Title: Glycine max Dienelactone hydrolase domain-containing protein (LOC100803221)

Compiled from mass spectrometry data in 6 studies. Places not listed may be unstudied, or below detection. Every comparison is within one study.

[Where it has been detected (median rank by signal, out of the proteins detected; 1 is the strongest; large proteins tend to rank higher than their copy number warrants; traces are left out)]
alternative protein food [no. 1700 of 4300 (1 study)]
seed [no. 1800 of 3500 (1 study)]
leaf [no. 2200 of 4500 (2 studies, 1100 to 3300)]
radicle [no. 2100 of 3100 (1 study)]
root [no. 2900 of 5500 (1 study)]